## LTN1, Listerin E3 ubiquitin protein ligase 1 in Bos taurus

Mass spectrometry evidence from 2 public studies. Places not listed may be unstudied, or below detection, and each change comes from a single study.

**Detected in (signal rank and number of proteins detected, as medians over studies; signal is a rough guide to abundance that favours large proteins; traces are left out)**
  myoblasts | no. 2300 of 4800 (1 study)
  granulosa cells | no. 2500 of 4100 (1 study)

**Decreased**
  conventional differentiation medium vs undifferentiated myoblasts in myoblast medium, in primary bovine myoblast lines derived from skeletal muscle and expanded in culture: 1.9-fold (n=2)